# PA14_24370, Alpha/beta hydrolase, Pseudomonas aeruginosa

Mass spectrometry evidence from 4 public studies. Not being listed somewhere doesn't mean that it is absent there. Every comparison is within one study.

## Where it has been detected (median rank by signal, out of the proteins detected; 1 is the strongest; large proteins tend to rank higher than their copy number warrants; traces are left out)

* pellicle biofilm | no. 1200 of 1800 (1 study)
* cultured cells | no. 1600 of 2600 (3 studies, 1400 to 2500)

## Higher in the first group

* Pseudomonas aeruginosa PA14 liquid cultures; 6 h vs 1 h of growth: 1.7× (n=4)